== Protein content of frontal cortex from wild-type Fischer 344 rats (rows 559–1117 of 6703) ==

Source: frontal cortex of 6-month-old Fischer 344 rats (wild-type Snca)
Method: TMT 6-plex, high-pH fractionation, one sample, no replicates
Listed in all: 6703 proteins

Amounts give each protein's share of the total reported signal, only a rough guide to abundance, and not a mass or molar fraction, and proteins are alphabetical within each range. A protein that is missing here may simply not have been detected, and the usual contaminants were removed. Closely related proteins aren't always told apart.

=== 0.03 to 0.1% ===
Aco1 Cytoplasmic aconitate hydratase
Acot9 Acyl-CoA thioesterase 9
Acsl4 Long-chain-fatty-acid--CoA ligase 4
Add2 Beta-adducin
Add3 Gamma-adducin
Adss Adenylosuccinate synthetase isozyme 2
Afdn Afadin
Agap2 Arf-GAP with GTPase, ANK repeat and PH domain-containing protein 2
Ahnak AHNAK nucleoprotein
Akap5 A-kinase anchor protein 5
Aldh7a1 Alpha-aminoadipic semialdehyde dehydrogenase
Alg2 Alpha-1,3/1,6-mannosyltransferase ALG2
Ampd2 AMP deaminase 2
Apoe Apolipoprotein E
Aprt Adenine phosphoribosyltransferase
Arcn1 Coatomer subunit delta
Arhgap35 Rho GTPase-activating protein 35
Arhgdia Rho GDP-dissociation inhibitor 1
Arhgef2 Rho guanine nucleotide exchange factor 2
Arhgef7 Rho guanine nucleotide exchange factor 7
Arl3 ADP-ribosylation factor-like protein 3
Arpc3 Actin-related protein 2/3 complex subunit 3
Asap1 Arf-GAP with SH3 domain, ANK repeat and PH domain-containing protein 1
Atp2b3 Plasma membrane calcium-transporting ATPase 3
Atp5me ATP synthase F(0) complex subunit e, mitochondrial
Atp8a1 Phospholipid-transporting ATPase
Ca2 Carbonic anhydrase 2
Cab39 Calcium binding protein 39
Cacybp Calcyclin-binding protein
Cadm2 Cell adhesion molecule 2
Camk2d Calcium/calmodulin-dependent protein kinase type II subunit delta
Camsap2 Calmodulin-regulated spectrin-associated protein 2
Cd47 Leukocyte surface antigen CD47
Celf2 CUGBP Elav-like family member 2
Clstn1 Calsyntenin-1
Clta Clathrin light chain A
Cops2 COP9 signalosome complex subunit 2
Cops4 COP9 signalosome complex subunit 4
COX2 Cytochrome c oxidase subunit 2
Cpne5 Copine-5
Cpne6 Copine-6
Crk Adapter molecule crk
Cse1l Exportin-2
Csrp1 Cysteine and glycine-rich protein 1
Ctnnb1 Catenin beta-1
Cul5 Cullin-5
Cyc1 Cytochrome c-1
Cyfip1 Cytoplasmic FMR1-interacting protein
Dbnl Drebrin-like protein
Dctn2 Dynactin subunit 2
Ddah1 N(G),N(G)-dimethylarginine dimethylaminohydrolase 1
Ddx3y
Dhx9 RNA helicase
Diras2
Dnajc13 DnaJ heat shock protein family (Hsp40) member C13
Dnm3 Dynamin-3
Dpp3 Dipeptidyl peptidase 3
Dstn Destrin
Dynll2 Dynein light chain 2, cytoplasmic
Eef1b2 Elongation factor 1-beta
Eif4g2 Eif4g2 protein
Elp1 Elongator complex protein 1
Esd S-formylglutathione hydrolase
Etfdh Electron transfer flavoprotein-ubiquinone oxidoreductase, mitochondrial
Exoc2 Exocyst complex component 2
Exoc7 Exocyst complex component 7
Ezr Ezrin
Fahd2a Oxaloacetate tautomerase Fahd2a, mitochondrial
Fga Fibrinogen alpha chain
Flna
Flot1 Flotillin-1
Folh1 Glutamate carboxypeptidase 2
Gabbr1 Gamma-aminobutyric acid type B receptor subunit 1
Gabra1 Gamma-aminobutyric acid receptor subunit alpha-1
Gad2 Glutamate decarboxylase 2
Gak Cyclin-G-associated kinase
Ganab Glucosidase II alpha subunit
Git1 ARF GTPase-activating protein GIT1
Gpd1l Glycerol-3-phosphate dehydrogenase
Gphn Gephyrin
Gpm6a Neuronal membrane glycoprotein M6-a
Gpr158 Metabotropic glycine receptor
Gria3 Glutamate receptor 3
Grin1 Glutamate receptor ionotropic, NMDA 1
Grin2b Glutamate receptor ionotropic, NMDA 2B
Grm3 Metabotropic glutamate receptor 3
Gsn Gelsolin
Gspt1 G1 to S phase transition 1
Gsta3/Gsta5 Glutathione S-transferase alpha-3
Gstm5 Glutathione S-transferase Mu 5
Gsto1 Glutathione S-transferase omega-1
Gucy1b1 Guanylate cyclase soluble subunit beta-1
H2ac18 Histone H2A type 2-A
Herc1 HECT and RLD domain containing E3 ubiquitin protein ligase family member 1
Hnrnpa0 Heterogeneous nuclear ribonucleoprotein A0
Hnrnpc Heterogeneous nuclear ribonucleoprotein C
Hnrnpdl Heterogeneous nuclear ribonucleoprotein D-like
Hnrnpk Heterogeneous nuclear ribonucleoprotein K
Hnrnpr Heterogeneous nuclear ribonucleoprotein Q
Hras GTPase HRas
Icam5 Intercellular adhesion molecule 5
Idh1 Isocitrate dehydrogenase [NADP] cytoplasmic
Kalrn
Kif1a Kinesin-like protein KIF1A
Klc1 Kinesin light chain 1
Lap3 Cytosol aminopeptidase
Lars1 Leucine--tRNA ligase, cytoplasmic
Lonp1 Lon protease homolog, mitochondrial
Lta4h Leukotriene A-4 hydrolase
Madd MAP kinase-activating death domain protein
Maoa Amine oxidase [flavin-containing] A
Map4 Microtubule-associated protein
Mgst3 Microsomal glutathione S-transferase 3
Mif Macrophage migration inhibitory factor
Mprip Myosin phosphatase Rho interacting protein
Mtch2 Mitochondrial carrier homolog 2
Mthfd1l Monofunctional C1-tetrahydrofolate synthase, mitochondrial
Mtor Serine/threonine-protein kinase mTOR
Mycbp2
Myef2 Myelin expression factor 2
Myo1b Unconventional myosin-Ib
Naa15 N(alpha)-acetyltransferase 15, NatA auxiliary subunit
Ncan Neurocan core protein
Ndufa13 NADH dehydrogenase [ubiquinone] 1 alpha subcomplex subunit 13
Ndufs3 NADH dehydrogenase [ubiquinone] iron-sulfur protein 3, mitochondrial
Negr1 Neuronal growth regulator 1
Nipsnap2 Glioblastoma amplified sequence
Nova2 NOVA alternative splicing regulator 2
Nrxn3 Neurexin-3
Ntm
Ntrk2 BDNF/NT-3 growth factors receptor
Oga Protein O-GlcNAcase
Otub1 Ubiquitin thioesterase OTUB1
P11517 Hemoglobin subunit beta-2
P56571 ES1 protein homolog, mitochondrial
Pa2g4 Proliferation-associated protein 2G4
Pcdh1 Protocadherin 1
Pcmt1 Protein-L-isoaspartate(D-aspartate) O-methyltransferase
Pgd 6-phosphogluconate dehydrogenase, decarboxylating
Phb1 Prohibitin 1
Phf24 Gai-interacting protein
Phyhip Phytanoyl-CoA hydroxylase-interacting protein
Plxna4 Plexin-A4
Ppfia3 Liprin-alpha-3
Ppib Peptidyl-prolyl cis-trans isomerase B
Ppme1 Protein phosphatase methylesterase 1
Ppp1r9a Neurabin-1
Ppp2ca Serine/threonine-protein phosphatase 2A catalytic subunit alpha isoform
Ppp3r1 Calcineurin subunit B type 1
Ppp5c Serine/threonine-protein phosphatase 5
Prdx2 Peroxiredoxin-2
Prdx3 Thioredoxin-dependent peroxide reductase, mitochondrial
Prdx6 Peroxiredoxin-6
Prepl Prolyl endopeptidase-like
Prkaca cAMP-dependent protein kinase catalytic subunit alpha
Prkar2a cAMP-dependent protein kinase type II-alpha regulatory subunit
Prkar2b cAMP-dependent protein kinase type II-beta regulatory subunit
Prkcd Protein kinase C delta type
Prmt1 Protein arginine N-methyltransferase 1
Psma1 Proteasome subunit alpha type-1
Psma4 Proteasome subunit alpha type-4
Psma6 Proteasome subunit alpha type-6
Psmb5 Proteasome subunit beta type-5
Psmc2 26S proteasome regulatory subunit 7
Psmd11 26S proteasome non-ATPase regulatory subunit 11
Psmd12 26S proteasome non-ATPase regulatory subunit 12
Psmd3
Ptpn11 Tyrosine-protein phosphatase non-receptor type 11
Qdpr Dihydropteridine reductase
Rab11b/Rab11a Ras-related protein Rab-11B
Rab14 Ras-related protein Rab-14
Rab2a Ras-related protein Rab-2A
Rab35 Ras-related protein Rab-35
Rab3gap2 RAB3 GTPase activating non-catalytic protein subunit 2
Rac1 Ras-related C3 botulinum toxin substrate 1
Rangap1 RAN GTPase activating protein 1
Rap1b Ras-related protein Rap-1b
Rbmx RNA-binding motif protein, X chromosome
Rgs7 Regulator of G-protein signaling 7
Rims1 Regulating synaptic membrane exocytosis protein 1
Rnf14 RBR-type E3 ubiquitin transferase
Rpl10a Large ribosomal subunit protein uL1
Rpl24 Large ribosomal subunit protein eL24
Rpl3 Large ribosomal subunit protein uL3
Rpl7 Large ribosomal subunit protein uL30
Rplp0 Large ribosomal subunit protein uL10
Rpn1 Dolichyl-diphosphooligosaccharide--protein glycosyltransferase subunit 1
Rps13 Small ribosomal subunit protein uS15
Rps16 Small ribosomal subunit protein uS9
Rps19 Small ribosomal subunit protein eS19
Rps2 Small ribosomal subunit protein uS5
Rpsa Small ribosomal subunit protein uS2
Sacm1l Phosphatidylinositol-3-phosphatase SAC1
Sars1 Serine--tRNA ligase, cytoplasmic
Scai Protein SCAI
Sccpdh Saccharopine dehydrogenase-like oxidoreductase
Sdk2 Sidekick cell adhesion molecule 2
Sec31a Protein transport protein Sec31A
Septin6 Septin
Shank1 SH3 and multiple ankyrin repeat domains protein 1
Sipa1l1 Signal-induced proliferation-associated 1-like protein 1
Slc17a7 Vesicular glutamate transporter 1
Slc4a4 Electrogenic sodium bicarbonate cotransporter 1
Slc6a11 Sodium- and chloride-dependent GABA transporter 3
Slc8a2 Sodium/calcium exchanger 2
Slk STE20-like serine/threonine-protein kinase
Snx6 Sorting nexin
Sod2 Superoxide dismutase [Mn], mitochondrial
Sorbs1 Sorbin and SH3 domain containing 1
Sptbn4 Spectrin, beta, non-erythrocytic 4
Srgap3 SLIT-ROBO Rho GTPase-activating protein 3
St13 Hsc70-interacting protein
Stmn1 Stathmin
Strap Serine-threonine kinase receptor-associated protein
Suclg1 Succinate--CoA ligase [ADP/GDP-forming] subunit alpha, mitochondrial
Syt7 Synaptotagmin-7
Tanc2 Protein TANC2
Tars1 Threonine--tRNA ligase 1, cytoplasmic
Thy1 Thy-1 membrane glycoprotein
Tjp1 Tight junction protein ZO-1
Trap1 Heat shock protein 75 kDa, mitochondrial
Trim2 Tripartite motif-containing protein 2
Trim28 Transcription intermediary factor 1-beta
Tst Thiosulfate sulfurtransferase
Tubb4a
Txn Thioredoxin
Uba2 SUMO-activating enzyme subunit 2
Ube2o Ubiquitin-conjugating enzyme E2O
Ugp2 UTP--glucose-1-phosphate uridylyltransferase
Vat1 Synaptic vesicle membrane protein VAT-1 homolog
Vcan Versican core protein
Vps13a Vacuolar protein sorting 13 homolog A
Vps51 Vacuolar protein sorting-associated protein 51 homolog
Wars1 Tryptophan--tRNA ligase, cytoplasmic
Wbp2 WW domain-binding protein 2
Wfs1 Wolframin
Zc2hc1a Zinc finger C2HC domain-containing protein 1A

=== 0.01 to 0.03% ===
Abca2 ATP-binding cassette sub-family A member 2
Abca8a ATP-binding cassette, subfamily A (ABC1), member 8a
Ablim1 Actin-binding LIM protein 1
Ablim2 Actin-binding LIM protein 2
Acadl Long-chain specific acyl-CoA dehydrogenase, mitochondrial
Acsbg1 Long-chain-fatty-acid--CoA ligase ACSBG1
Acsf2 Medium-chain acyl-CoA ligase ACSF2, mitochondrial
Acsl1 Long-chain-fatty-acid--CoA ligase 1
Acss2 Propionate--CoA ligase
Adcy9 Adenylate cyclase type 9
Adgrl1 Adhesion G protein-coupled receptor L1
Adgrl3 Adhesion G protein-coupled receptor L3
Adk Adenosine kinase
Agpat3 1-acylglycerol-3-phosphate O-acyltransferase 3
Ahsa1 Activator of 90 kDa heat shock protein ATPase homolog 1
Aifm3 Apoptosis-inducing factor 3
Aldh4a1 Delta-1-pyrroline-5-carboxylate dehydrogenase, mitochondrial
Anlnl1 Anillin
Anxa11 Annexin
Anxa3 Annexin A3
Anxa4 Annexin A4
Ap2s1 AP-2 complex subunit sigma
Appl1 Adaptor protein, phosphotyrosine interacting with PH domain and leucine zipper 1
Arhgap1 Rho GTPase activating protein 1
Arhgap21 Rho GTPase-activating protein 21
Arhgap5 Rho GTPase-activating protein 5
Arpc4
Arpc5l Actin-related protein 2/3 complex subunit 5-like protein
Atad3a ATPase family AAA domain-containing protein 3A
Atp1b2 Sodium/potassium-transporting ATPase subunit beta-2
Atp5f1e ATP synthase F(1) complex subunit epsilon, mitochondrial
Atp5mf ATP synthase F(0) complex subunit f, mitochondrial
Atp5mk ATP synthase F(0) complex subunit k, mitochondrial
Bpnt1 3'(2'),5'-bisphosphate nucleotidase 1
C4 Complement C4
Cacna2d3 Voltage-dependent calcium channel subunit alpha-2/delta-3
Cadm3 Cell adhesion molecule 3
Cald1 Non-muscle caldesmon
Camk4 Calcium/calmodulin-dependent protein kinase type IV
Camkk2 Calcium/calmodulin-dependent protein kinase kinase 2
Capn2 Calpain-2 catalytic subunit
Caprin1 Caprin-1
Cdk5 Cyclin-dependent kinase 5
Cep170b Centrosomal protein 170B
Chl1 Neural cell adhesion molecule L1-like protein
Clasp1 Cytoplasmic linker associated protein 1
Clip1 CAP-Gly domain-containing linker protein 1
Cnksr2 Connector enhancer of kinase suppressor of ras 2
Cntn2 Contactin-2
Coro2b Coronin
Cox7a2l Cytochrome c oxidase subunit 7A2-like, mitochondrial
cpg2
Cpne1 Copine-1
Crat Carnitine O-acetyltransferase
Csnk2a2 Casein kinase II subunit alpha
Cstb Cystatin-B
Cul2 Cullin 2
Dars1 Aspartate--tRNA ligase, cytoplasmic
Dctn4 Dynactin subunit 4
Ddt D-dopachrome decarboxylase
Ddx42 ATP-dependent RNA helicase DDX42
Dgkb Diacylglycerol kinase beta
Dhx30 ATP-dependent RNA helicase DHX30
Dip2b Disco-interacting protein 2 homolog B
Dlg1 Disks large homolog 1
Dlgap1 Disks large-associated protein 1
Dlgap3 Disks large-associated protein 3
Dlgap4 Disks large-associated protein 4
Dmxl1 DmX-like protein 1
Dnaja2 DnaJ homolog subfamily A member 2
Dnajc11
Dock4 Dedicator of cytokinesis protein 4
Drg2 Developmentally regulated GTP binding protein 2
Dync1li1 Cytoplasmic dynein 1 light intermediate chain 1
Dync1li2 Cytoplasmic dynein 1 light intermediate chain 2
Echs1 Enoyl-CoA hydratase, mitochondrial
Ecpas Ecm29 proteasome adaptor and scaffold
Eef1a2 Elongation factor 1-alpha 2
Eef1d Elongation factor 1-delta
Eftud2 116 kDa U5 small nuclear ribonucleoprotein component
Eif3b Eukaryotic translation initiation factor 3 subunit B
Eif3l Eukaryotic translation initiation factor 3 subunit L
Eif4a1 RNA helicase
Eif4g1 Eukaryotic translation initiation factor 4 gamma 1
Eif4g3 Eukaryotic translation initiation factor 4 gamma, 3
Eif5a Eukaryotic translation initiation factor 5A-1
Elavl1 ELAV-like protein 1
Elavl2 ELAV-like protein 2
Elp2 Elongator complex protein 2
Enpp6 Glycerophosphocholine cholinephosphodiesterase ENPP6
Ensa Alpha-endosulfine
Ero1a ERO1-like protein alpha
Erp29 Endoplasmic reticulum resident protein 29
Etf1 Eukaryotic peptide chain release factor subunit 1
Etfa Electron transfer flavoprotein subunit alpha, mitochondrial
Exoc1 Exocyst complex component 1
Exoc4 Exocyst complex component 4
Exoc5 Exocyst complex component 5
Exoc8 Exocyst complex component 8
Farsb Phenylalanine--tRNA ligase beta subunit
Fermt2 Fermitin family homolog 2 (Drosophila)
Fkbp3 Peptidyl-prolyl cis-trans isomerase
Fkbp4 Peptidyl-prolyl cis-trans isomerase FKBP4
Flot2 Flotillin-2
Fmnl2 Formin-like 2
Fnbp1 Formin-binding protein 1
Fry Furry-like protein
Gabbr2 Gamma-aminobutyric acid type B receptor subunit 2
Gad1 Glutamate decarboxylase 1
Gapvd1 GTPase activating protein and VPS9 domains 1
Gart Trifunctional purine biosynthetic protein adenosine-3
Gfm1 Elongation factor G, mitochondrial
Gk Glycerol kinase
Glg1 Golgi apparatus protein 1
Glo1 Lactoylglutathione lyase
Gna11 Guanine nucleotide-binding protein subunit alpha-11
Gnas Guanine nucleotide-binding protein G(s) subunit alpha isoforms short
Gnb5 Guanine nucleotide-binding protein subunit beta-5
Golga3 Golgin A3
Golgb1 Rat GCP360
Gria1 Glutamate receptor 1
Gripap1 GRIP1-associated protein 1
Grm2 Metabotropic glutamate receptor 2
Hadhb Trifunctional enzyme subunit beta, mitochondrial
Hcfc1 Host cell factor 1
Hectd4
Herc4 Probable E3 ubiquitin-protein ligase HERC4
Hgs Hepatocyte growth factor-regulated tyrosine kinase substrate
Hmox2 Heme oxygenase 2
Hnrnpa1 Heterogeneous nuclear ribonucleoprotein A1
Hnrnpll Heterogeneous nuclear ribonucleoprotein L-like
Hp Haptoglobin
Hpca Neuron-specific calcium-binding protein hippocalcin
Hsd17b10 3-hydroxyacyl-CoA dehydrogenase type-2
Hsd17b4 Peroxisomal multifunctional enzyme type 2
Ide Insulin-degrading enzyme
Idh3g Isocitrate dehydrogenase [NAD] subunit gamma 1, mitochondrial
Ilf3 Interleukin enhancer-binding factor 3
Impact Protein IMPACT
Ipo9 Importin 9
Itgav Integrin subunit alpha V
Jup Junction plakoglobin
Kcnab2 Voltage-gated potassium channel subunit beta-1
Kif21a Kinesin-like protein
Kif21b Kinesin-like protein KIF21B
Kif2a Kinesin-like protein KIF2A
Kpna1 Importin subunit alpha-5
Ktn1 Kinectin 1
L1cam Neural cell adhesion molecule L1
Lancl1 Glutathione S-transferase LANCL1
Lmo7 LMO7a
LOC367586 LOC367586 protein
Lrrc57 Leucine-rich repeat-containing protein 57
Mag Myelin-associated glycoprotein
Man2c1 Alpha-mannosidase 2C1
Map1s Microtubule-associated protein 1S
Map2k4 Dual specificity mitogen-activated protein kinase kinase 4
Mapk10 Mitogen-activated protein kinase 10
Mapk8ip3 C-Jun-amino-terminal kinase-interacting protein 3
Marcks Myristoylated alanine-rich C-kinase substrate
Mark2 Serine/threonine-protein kinase MARK2
Mars1 Methionine--tRNA ligase, cytoplasmic
Mat2b Methionine adenosyltransferase 2 subunit beta
Mcu Calcium uniporter protein
Me1 Malic enzyme
Mog Myelin-oligodendrocyte glycoprotein
Mtarc2 Mitochondrial amidoxime reducing component 2
Mtcl3 MTCL family member 3
Myh11 Myosin-11
Nampt Nicotinamide phosphoribosyltransferase
Nans N-acetylneuraminate-9-phosphate synthase
Nap1l1 Nucleosome assembly protein 1-like 1
Nars1 Asparagine--tRNA ligase, cytoplasmic
Nav1 Neuron navigator 1
Nbas NBAS subunit of NRZ tethering complex
Ndufb10 NADH dehydrogenase [ubiquinone] 1 beta subcomplex subunit 10
Ndufb5 NADH dehydrogenase [ubiquinone] 1 beta subcomplex subunit 5, mitochondrial
Ndufs4 NADH dehydrogenase [ubiquinone] iron-sulfur protein 4, mitochondrial
Ndufs5 NADH dehydrogenase [ubiquinone] iron-sulfur protein 5
Ndufs6 NADH dehydrogenase [ubiquinone] iron-sulfur protein 6, mitochondrial
Necap1 Adaptin ear-binding coat-associated protein 1
Nedd4l E3 ubiquitin-protein ligase NEDD4-like
Nisch Nischarin
Nln Neurolysin, mitochondrial
Nos1 Nitric oxide synthase 1
Nwd2 NACHT and WD repeat domain containing 2
Ocrl Inositol polyphosphate 5-phosphatase OCRL
Omg Oligodendrocyte-myelin glycoprotein
Omp Olfactory marker protein
Osbpl8 Oxysterol-binding protein
Palm Paralemmin-1
Pcbp2 Poly(rC) binding protein 2
Pccb
Pck2 Phosphoenolpyruvate carboxykinase [GTP], mitochondrial
Pdia4 Protein disulfide-isomerase A4
Pdia6 Protein disulfide-isomerase A6
Pdp1 [Pyruvate dehydrogenase [acetyl-transferring]]-phosphatase 1, mitochondrial
Pdpk1 3-phosphoinositide-dependent protein kinase 1
Pex5l PEX5-related protein
Pgm3 Phosphoacetylglucosamine mutase
Phgdh D-3-phosphoglycerate dehydrogenase
Phkb Phosphorylase b kinase regulatory subunit
Phyhipl Phytanoyl-CoA hydroxylase-interacting protein-like
Pik3r4 Phosphoinositide 3-kinase regulatory subunit 4
Pitpnm2 Phosphatidylinositol transfer protein, membrane-associated 2
Plaa Phospholipase A-2-activating protein
Plcb4 1-phosphatidylinositol 4,5-bisphosphate phosphodiesterase beta-4
Plcl1 Inactive phospholipase C-like protein 1
Plxnb2 Plexin B2
Plxnc1 Plexin-C1
Pnp Purine nucleoside phosphorylase
Ppm1a Protein phosphatase 1A
Ppp1r12a Protein phosphatase 1 regulatory subunit 12A
Ppp1r21 Protein phosphatase 1 regulatory subunit 21
Ppp1r7 Protein phosphatase 1 regulatory subunit 7
Ppp2r4 Serine/threonine-protein phosphatase 2A activator
Ppp2r5d Serine/threonine-protein phosphatase 2A 56 kDa regulatory subunit
Ppp2r5e Serine/threonine-protein phosphatase 2A 56 kDa regulatory subunit
Prep Prolyl endopeptidase
Prkca Protein kinase C alpha type
Prnp Major prion protein
Prps1 Ribose-phosphate pyrophosphokinase 1
Psap Prosaposin
Psmb3 Proteasome subunit beta type-3
Psmc3 26S proteasome regulatory subunit 6A
Psmc5 26S proteasome regulatory subunit 8
Psmc6 26S proteasome regulatory subunit 10B
Psmd1 26S proteasome non-ATPase regulatory subunit 1
Psmd6 26S proteasome non-ATPase regulatory subunit 6
Ptbp2 Polypyrimidine tract-binding protein 2
Ptges3 Prostaglandin E synthase 3
Ptprs Receptor-type tyrosine-protein phosphatase S
Purb Transcriptional regulator protein Pur-beta
Pvalb Parvalbumin alpha
Rab39a small monomeric GTPase
Rab3c Ras-related protein Rab-3C
Rab3d GTP-binding protein Rab-3D
Rab5c small monomeric GTPase
Rabep1 Rab GTPase-binding effector protein 1
Rabggta Geranylgeranyl transferase type-2 subunit alpha
Rad23b UV excision repair protein RAD23 homolog B
Ranbp1 RAN binding protein 1
Ranbp2 E3 SUMO-protein ligase RanBP2
Rap2b Ras-related protein Rap-2b
Rasa3 Ras GTPase-activating protein 3
Rasgrf1 Ras-specific guanine nucleotide-releasing factor 1
Rasgrf2 Ras-specific guanine nucleotide-releasing factor 2
Rhob Rho-related GTP-binding protein RhoB
Robo2 Roundabout guidance receptor 2
Rogdi Protein rogdi homolog
Rpl12 Large ribosomal subunit protein uL11
Rpl34 Large ribosomal subunit protein eL34
Rpl5 Large ribosomal subunit protein uL18
Rpl6 Large ribosomal subunit protein eL6
Rps12 Small ribosomal subunit protein eS12
Rps18 Small ribosomal subunit protein uS13
Rps5 Small ribosomal subunit protein uS7
Rps8 Small ribosomal subunit protein eS8
Rrbp1 Ribosome-binding protein 1
Rtcb RNA-splicing ligase RtcB homolog
Sae1 SUMO-activating enzyme subunit 1
Scamp5 Secretory carrier-associated membrane protein 5
Scrn1 Secernin-1
Sec14l2 SEC14-like protein 2
Sec23a Protein transport protein SEC23
Sec24c SEC24 homolog C, COPII coat complex component
Septin2 Septin-2
Septin3 Neuronal-specific septin-3
Septin8 Septin-8
Serpina1 Alpha-1-antiproteinase
Sf3b1 Splicing factor 3B subunit 1
Sf3b3 Splicing factor 3B subunit 3
Sfxn5 Sideroflexin-5
Sgta Small glutamine-rich tetratricopeptide repeat-containing protein alpha
Sirpa Tyrosine-protein phosphatase non-receptor type substrate 1
Skic3 SKI3 subunit of superkiller complex
Slc12a2 Na-K-Cl cotransporter
Slc1a3 Excitatory amino acid transporter 1
Slc25a20 Mitochondrial carnitine/acylcarnitine carrier protein
Slc27a1 Long-chain fatty acid transport protein 1
Slc27a4 Arachidonate--CoA ligase
Slc4a10 Sodium-driven chloride bicarbonate exchanger
Smc1a Structural maintenance of chromosomes protein
Sncb Beta-synuclein
Snx2 Sorting nexin-2
Snx27 Sorting nexin-27
Sod1 Superoxide dismutase [Cu-Zn]
Spag9 C-Jun-amino-terminal kinase-interacting protein 4
Src Proto-oncogene tyrosine-protein kinase Src
Ssb Lupus La protein homolog
Stam Signal transducing adaptor molecule
Stxbp5 Syntaxin-binding protein 5
Suclg2 Succinyl-CoA ligase subunit beta
Supv3l1 ATP-dependent RNA helicase SUPV3L1, mitochondrial
Syne1 Nesprin-1
Tagln2 Transgelin-2
Tbcb Tubulin-folding cofactor B
Tcerg1 Transcription elongation regulator 1
Tenm4 Teneurin transmembrane protein 4
Them4 Acyl-coenzyme A thioesterase THEM4
Timm9 Mitochondrial import inner membrane translocase subunit Tim9
Tpm1 Tropomyosin alpha-1 chain
Trappc11 Trafficking protein particle complex subunit 11
Tsn Translin
Txnl1 Thioredoxin-like protein 1
Txnrd1 Thioredoxin reductase 1, cytoplasmic
Uba6 Ubiquitin-like modifier-activating enzyme 6
Ube2n Ubiquitin-conjugating enzyme E2 N
Ube3c Ubiquitin-protein ligase E3C
Uqcrfs1 Cytochrome b-c1 complex subunit Rieske, mitochondrial
Uso1 General vesicular transport factor p115
Usp14 Ubiquitin carboxyl-terminal hydrolase
Usp24 Ubiquitin carboxyl-terminal hydrolase
Vars1 Valine--tRNA ligase
Vat1l Vesicle amine transport 1-like
Vcpip1 Deubiquitinating protein VCPIP1
Wasf1 Actin-binding protein WASF1
Washc5 WASH complex subunit 5
Wdr44 WD repeat-containing protein 44
Wdr47 WD repeat domain 47
Ywhaq 14-3-3 protein theta
Zzef1 Zinc finger ZZ-type and EF-hand domain containing 1